## Rattus norvegicus Qser1, Glutamine and serine rich 1 (Predicted)

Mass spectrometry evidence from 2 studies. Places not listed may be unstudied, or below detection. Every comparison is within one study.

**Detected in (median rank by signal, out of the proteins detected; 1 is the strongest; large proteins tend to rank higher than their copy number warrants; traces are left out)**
heart primordium: #1900 of 7200 (1 study)
primitive heart tube: #2800 of 7100 (1 study)

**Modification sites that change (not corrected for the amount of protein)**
S506 phosphorylation (D3ZMD6): hyperosmotic stress vs untreated, in differentiated rat L6 myotubes: 2.7x higher (n=3)